UBE2G2 – Ubiquitin-conjugating enzyme E2 G2, Homo sapiens [P60604] (entries 1 to 228 of 456)

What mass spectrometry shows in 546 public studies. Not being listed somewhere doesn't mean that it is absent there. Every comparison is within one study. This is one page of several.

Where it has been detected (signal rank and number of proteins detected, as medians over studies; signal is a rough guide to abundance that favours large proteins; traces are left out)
  SK-N-BE(2)-C cells [#1000 of 4700 (1 study)]
  skin organoid epidermis [#1300 of 7100 (1 study)]
  glioblastoma primary cells [#920 of 3200 (1 study)]
  HEL cells [#1200 of 5500 (1 study)]
  2-cell embryo [#1300 of 6100 (1 study)]
  SK-MEL-147 cells [#1500 of 8000 (1 study)]
  telencephalic organoids [#1300 of 5900 (1 study)]
  SK-MEL-2 cells [#1500 of 6600 (1 study)]
  Flp-In 293 cells [#1600 of 7700 (1 study)]
  OPM-2 cells [#1700 of 8100 (1 study)]
  germinal vesicle oocytes [#1600 of 6000 (1 study)]
  SaOS-2 cells [#1500 of 5400 (2 studies, 510 to 2400)]
  1321N1 cells [#2100 of 11000 (1 study)]
  blastocyst [#1600 of 5800 (1 study)]
  RH36 cells [#1400 of 4300 (1 study)]
  organotypic epidermis [#1700 of 6700 (1 study)]
  NCI-H23 cells [#1700 of 6100 (2 studies, 1400 to 1900)]
  LP-1 cells [#1900 of 8100 (1 study)]
  H460 cells [#1500 of 4800 (2 studies, 1000 to 2000)]
  NCI-H2030 cells [#1700 of 5600 (2 studies, 1400 to 1900)]
  double-positive cells [#1700 of 5800 (1 study)]
  451Lu cells [#1400 of 4000 (1 study)]
  SW480 cells [#2100 of 8500 (3 studies, 2000 to 3400)]
  HEK293 Flp-In cells [#2200 of 8400 (1 study)]
  HD-MB03 cells [#1600 of 4300 (2 studies, 1200 to 1900)]
  neurons [#1800 of 5800 (1 study)]
  DLD-1 cells [#2000 of 6800 (4 studies, 1800 to 5000)]
  LPS141 cells [#2000 of 6600 (1 study)]
  RPMI-8226 cells [#1800 of 4900 (3 studies, 910 to 2100)]
  SCaBER cells [#1900 of 5400 (1 study)]
  SK-MEL-239 cells [#1700 of 4700 (1 study)]
  HMy2.C1R cells [#2300 of 7700 (1 study)]
  BLM cells [#2300 of 7700 (1 study)]
  cardiac endothelial cells [#2400 of 8400 (1 study)]
  Huh7 cells [#2300 of 7400 (9 studies, middle half 2100 to 3100)]
  H1975 cells [#1500 of 3000 (1 study)]
  leukemic stem/progenitor cells [#2400 of 7800 (1 study)]
  lung endothelial cells [#2500 of 8500 (1 study)]
  monocyte-derived macrophages [#2000 of 5700 (6 studies, 1300 to 2800)]
  kidney endothelial cells [#2500 of 8500 (1 study)]
  A431 cells [#2400 of 7900 (3 studies, 1300 to 2700)]
  KYSE-270 cells [#2500 of 8300 (1 study)]
  OV231 cells [#2300 of 7200 (1 study)]
  aortic endothelial cells [#2500 of 8600 (1 study)]
  granulosa cells [#1900 of 4600 (3 studies, 1400 to 2000)]
  MO3.13 cells [#1400 of 2400 (2 studies, 740 to 2000)]
  SU.86.86 cells [#2500 of 7900 (1 study)]
  HK-2 cells [#1900 of 4600 (2 studies, 1300 to 2500)]
  circulating osteoprogenitor cells [#1500 of 2900 (1 study)]
  K562 cells [#2300 of 6500 (18 studies, middle half 1700 to 2800)]
  SeAx cells [#1700 of 3500 (1 study)]
  LX-2 cells [#2400 of 7300 (2 studies, 1900 to 3000)]
  PC-3 cells [#2400 of 7200 (6 studies, 1700 to 4700)]
  A2780 cells [#2400 of 7300 (3 studies, 2100 to 4400)]
  mature monocyte-derived dendritic cells [#1800 of 3800 (1 study)]
  SK-MEL-28 cells [#2400 of 7000 (2 studies, 1900 to 2900)]
  HEK293 cells [#2400 of 6800 (32 studies, middle half 1900 to 3200)]
  SK-N-BE(2) cells [#2300 of 6600 (2 studies, 1400 to 3200)]
  endothelial colony forming cells [#2600 of 8300 (1 study)]
  coronary artery endothelial cells [#1800 of 3900 (2 studies, 1600 to 2100)]
  H4 cells [#2100 of 5100 (1 study)]
  H1299 cells [#2500 of 7300 (3 studies, 2200 to 2700)]
  brain endothelial cells [#2700 of 8500 (1 study)]
  NCI-H1650 cells [#1700 of 3300 (1 study)]
  GAMG cells [#2400 of 6600 (1 study)]
  liver endothelial cells [#2700 of 8400 (1 study)]
  adipose-derived stem cells [#1600 of 3100 (1 study)]
  U251 cells [#2400 of 6600 (2 studies, 1200 to 3600)]
  acute myeloid leukemia cells [#1900 of 4300 (1 study)]
  THP-1 cells (Homo sapiens with Mycobacterium marinum) [#1600 of 3100 (1 study)]
  skin [#2200 of 5200 (1 study)]
  breast cell lines [#1400 of 2300 (1 study)]
  SF188 cells [#1600 of 2800 (1 study)]
  blood outgrowth endothelial cells [#2700 of 8300 (1 study)]
  BJ-5ta cells [#2400 of 6400 (1 study)]
  HT-1080 cells [#2500 of 6600 (2 studies, 1800 to 3100)]
  HMEC-1 cells [#1700 of 3300 (1 study)]
  melanoma cells [#2600 of 7400 (1 study)]
  SEM cells [#2800 of 8100 (1 study)]
  NIH:OVCAR-3 cells [#2200 of 4900 (1 study)]
  trophoblast stem cells [#2000 of 4400 (1 study)]
  iPSC-derived macrophages [#2500 of 6400 (2 studies, 2000 to 2900)]
  IMR-32 cells [#1700 of 3200 (1 study)]
  jejunal mucosa [#2500 of 6400 (1 study)]
  A549-ACE2 cells (Homo sapiens with Severe acute respiratory syndrome-related coronavirus) [#2300 of 5700 (1 study)]
  BeWo b30 cells [#2000 of 4000 (1 study)]
  mobilized peripheral blood CD34+ cells [#2900 of 8300 (1 study)]
  monocyte-derived mature dendritic cells [#2000 of 3900 (1 study)]
  SCC-25 cells [#1800 of 3300 (1 study)]
  MDA-MB-231 cells [#2200 of 4900 (11 studies, middle half 2000 to 3500)]
  breast tumor [#2200 of 4600 (1 study)]
  U1 cells (Homo sapiens with Human immunodeficiency virus 1) [#2600 of 6400 (1 study)]
  THP-1 cells [#2400 of 5600 (10 studies, middle half 1700 to 3100)]
  HSMM-C3 cells [#2100 of 4100 (1 study)]
  microglia [#2800 of 7200 (1 study)]
  WM-266-4 cells [#1600 of 2500 (1 study)]
  MCF-7 cells [#2500 of 5900 (13 studies, middle half 2300 to 2900)]
  HepG2 cells [#2700 of 7000 (12 studies, middle half 2500 to 3300)]
  mature monocyte-derived dendritic cells (Homo sapiens with human herpesvirus 1) [#2000 of 3800 (1 study)]
  OMM2.5 cells [#1900 of 3400 (1 study)]
  mature monocyte-derived dendritic cells (Homo sapiens with human herpesvirus 2) [#2000 of 3800 (1 study)]
  NCI-H1975 cells [#2900 of 7900 (1 study)]
  THP-1 macrophages [#2300 of 4800 (6 studies, 370 to 2600)]
  MOLM-13 cells [#2700 of 6600 (2 studies, 1800 to 3600)]
  monocyte-derived mature dendritic cells (Homo sapiens with Human alphaherpesvirus 1) [#2100 of 3900 (1 study)]
  T-REx-293 cells [#2800 of 7100 (2 studies, 2300 to 3200)]
  CuFi-5 cells [#2000 of 3700 (1 study)]
  Merkel cell carcinoma xenograft tumor (Homo sapiens with Mus musculus) [#3400 of 11000 (1 study)]
  HAP1 cells [#2800 of 7100 (8 studies, middle half 2300 to 3600)]
  N/TERT-1 keratinocytes [#2800 of 6900 (1 study)]
  HSC-6 cells [#1900 of 3200 (1 study)]
  HL-60 cells [#2500 of 5500 (4 studies, 1600 to 3100)]
  lymphoma cell lines [#3200 of 9100 (1 study)]
  jejunal enteroids [#2800 of 6700 (1 study)]
  LUHMES cells [#2400 of 4700 (2 studies, 1600 to 3100)]
  ES-2 cells [#2400 of 4800 (1 study)]
  MEG-01 cells [#2900 of 7300 (2 studies, 2200 to 3700)]
  fibroblasts [#2900 of 7200 (2 studies, 2000 to 3900)]
  OVCAR-3 cells [#3200 of 8700 (2 studies)]
  Caki-2 cells [#2000 of 3300 (1 study)]
  SU-DIPGXIII cells [#1800 of 2600 (1 study)]
  OMM2.3 cells [#2000 of 3300 (1 study)]
  QBI-293 cells [#2900 of 7000 (1 study)]
  peripheral blood AML blasts [#2600 of 5500 (1 study)]
  HPNE cells [#2400 of 4900 (1 study)]
  induced pluripotent stem cells [#3100 of 7800 (7 studies, 890 to 4000)]
  lung microvascular endothelial cells [#2400 of 4600 (1 study)]
  colon cancer cells [#2700 of 6100 (1 study)]
  A375R cells [#2600 of 5600 (1 study)]
  monocyte-derived mature dendritic cells (Homo sapiens with Human alphaherpesvirus 2) [#2200 of 3900 (1 study)]
  BT40 cells [#2400 of 4600 (1 study)]
  22Rv1 cells [#2700 of 5800 (4 studies, 1800 to 3500)]
  SK-OV-3 cells [#2400 of 4900 (2 studies, 2300 to 2600)]
  neural stem cells [#3200 of 8400 (2 studies, 2500 to 4000)]
  HUVEC [#3200 of 8500 (3 studies, 2700 to 4500)]
  PSN1 cells [#3300 of 8900 (1 study)]
  iPSC-derived dopaminergic neurons [#3300 of 8800 (1 study)]
  induced hepatocytes [#2700 of 5900 (1 study)]
  HCT116 cells [#2700 of 6000 (19 studies, middle half 2300 to 3600)]
  U2OS cells [#3000 of 7100 (8 studies, middle half 2200 to 3500)]
  jejunal enterocytes [#2800 of 6200 (1 study)]
  RD cells [#3100 of 7700 (2 studies, 2600 to 3700)]
  HEL92.1.7 cells [#2700 of 5800 (1 study)]
  HUVEC-CS cells [#2800 of 5900 (1 study)]
  DAOY cells [#2800 of 5900 (2 studies, 2700 to 2800)]
  mammary xenograft tumor (Homo sapiens with Mus musculus) [#3200 of 8100 (1 study)]
  HBEC3-KT cells [#2400 of 4600 (1 study)]
  A549-ACE2 cells [#2700 of 5400 (2 studies, 2400 to 3000)]
  A549 cells [#3100 of 7300 (14 studies, middle half 2300 to 3900)]
  valve interstitial cells [#3200 of 7600 (1 study)]
  lung adenocarcinoma cells [#3100 of 7100 (2 studies, 1000 to 5100)]
  JHOC-5 cells [#3000 of 6900 (2 studies, 2600 to 3400)]
  MM.1S cells [#2700 of 5400 (7 studies, 1700 to 4400)]
  BE(2)-C cells [#2700 of 5400 (2 studies, 2400 to 3000)]
  EGI-1 cells [#2800 of 5800 (1 study)]
  EBC-1 cells [#2600 of 5000 (2 studies, 1700 to 3500)]
  UT-7 cells [#2800 of 5900 (1 study)]
  A549-ACE2 cells (Homo sapiens with Severe acute respiratory syndrome coronavirus 2) [#2700 of 5400 (2 studies, 2400 to 3000)]
  glioblastoma stem cells [#2200 of 3400 (1 study)]
  MIA PaCa-2 cells [#2900 of 6100 (7 studies, 2400 to 3800)]
  umbilical vein endothelial cells [#3000 of 6500 (1 study)]
  VCaP cells [#2900 of 6300 (2 studies, 2300 to 3500)]
  HFF-1 cells [#3000 of 6500 (2 studies, 2500 to 3500)]
  OE19 cells [#2100 of 3200 (1 study)]
  A431/CCKBR cells [#2200 of 3500 (1 study)]
  keratinocytes [#2400 of 4300 (3 studies, 1900 to 3100)]
  PLB-985 cells [#2900 of 5900 (1 study)]
  epidermis of skin equivalent [#2300 of 3700 (1 study)]
  HEK293T cells (Homo sapiens with Severe acute respiratory syndrome coronavirus 2) [#2700 of 5200 (1 study)]
  MV4-11 cells [#3100 of 6700 (4 studies, 1700 to 4800)]
  AGS cells [#2700 of 5300 (3 studies, 2600 to 4300)]
  CaOV3 cells [#2700 of 5000 (1 study)]
  Mono-Mac-6 cells [#2900 of 6000 (1 study)]
  medulloblastoma tumor [#3500 of 8300 (1 study)]
  IGROV1 cells [#2700 of 5200 (1 study)]
  iPSC-derived microglia [#2500 of 4300 (2 studies, 1100 to 3900)]
  U-937 cells [#2900 of 5800 (5 studies, 2200 to 4800)]
  naive pluripotent stem cells [#2500 of 4300 (1 study)]
  prostate cancer cells [#3500 of 8400 (2 studies, 2700 to 4300)]
  HEK293T cells [#3000 of 6300 (26 studies, middle half 2000 to 3700)]
  iPSC-derived midbrain dopaminergic neurons [#3200 of 6800 (2 studies, 2400 to 4000)]
  NBL-S cells [#2400 of 3900 (1 study)]
  AML blasts [#2700 of 5000 (1 study)]
  colon organoids [#3400 of 7500 (1 study)]
  ECRF24 cells [#2200 of 3300 (1 study)]
  WM239A cells [#3300 of 7200 (1 study)]
  RPE-1 cells [#2600 of 4600 (1 study)]
  OCI-AML5 cells [#3000 of 5900 (1 study)]
  SK-N-SH cells (Homo sapiens with Severe acute respiratory syndrome coronavirus 2) [#2700 of 4600 (1 study)]
  H226 cells [#2200 of 3100 (1 study)]
  glioblastoma cells [#3400 of 7200 (3 studies, 1700 to 4100)]
  peripheral blood leukemia cells [#3000 of 5600 (3 studies, 2500 to 3300)]
  pancreas [#2900 of 5500 (2 studies, 2500 to 3300)]
  A375 cells [#3100 of 6000 (11 studies, middle half 2700 to 3600)]
  urinary bladder [#2700 of 4600 (1 study)]
  OV81.2 cells [#3400 of 7200 (1 study)]
  intestinal organoid monolayers (Homo sapiens with microbial community) [#3200 of 6300 (1 study)]
  cultured adipocytes [#3100 of 6000 (1 study)]
  Panc-1 cells [#3300 of 6600 (5 studies, 3200 to 4100)]
  SIG-M5 cells [#3100 of 5800 (1 study)]
  Ramos cells [#3000 of 5500 (4 studies, 2100 to 3800)]
  hepatocytes [#2800 of 4800 (2 studies, 2500 to 3100)]
  AsPC-1 cells [#2600 of 4000 (1 study)]
  OVSAHO cells [#2800 of 5000 (1 study)]
  HPAF-II cells [#2800 of 4900 (1 study)]
  H441 cells [#3500 of 7600 (3 studies, 2100 to 4100)]
  medulloblastoma [#3600 of 7700 (2 studies, 3400 to 3700)]
  pancreatic stellate cells [#2600 of 4200 (1 study)]
  Kasumi-1 cells [#3000 of 5200 (2 studies, 2600 to 3300)]
  neural progenitor cells [#3500 of 7300 (3 studies, 1800 to 3900)]
  MCF10A cells [#3500 of 7300 (4 studies, 910 to 4100)]
  gastric cancer cell lines [#3600 of 7500 (1 study)]
  colon goblet cells [#3400 of 6800 (1 study)]
  PEO1 cells [#3300 of 6300 (1 study)]
  Jurkat cells [#3600 of 7500 (9 studies, middle half 3000 to 4200)]
  AML cells [#3300 of 6300 (2 studies, 2500 to 4100)]
  OCI-AML3 cells [#2700 of 4300 (3 studies, 2200 to 3400)]
  Ewing sarcoma xenograft tumors (Homo sapiens with Mus musculus) [#3100 of 5600 (1 study)]
  293T cells [#3100 of 5400 (2 studies, 2000 to 4200)]
  induced neurons [#3700 of 7600 (3 studies, 2500 to 5300)]
  iPSC-derived cardiomyocytes [#3400 of 6400 (4 studies, 2100 to 4400)]
  MM6 cells [#3300 of 5900 (1 study)]
  A-498 cells [#3100 of 5300 (2 studies, 1700 to 4500)]
  MelJuSo cells [#3500 of 6700 (1 study)]
  lung [#3300 of 5800 (3 studies, 2900 to 4500)]
  pancreatic cancer cells [#3400 of 6300 (1 study)]
  LGG275 astrocytoma cells [#3100 of 5300 (1 study)]
  ChiPS4 cells [#2700 of 3900 (1 study)]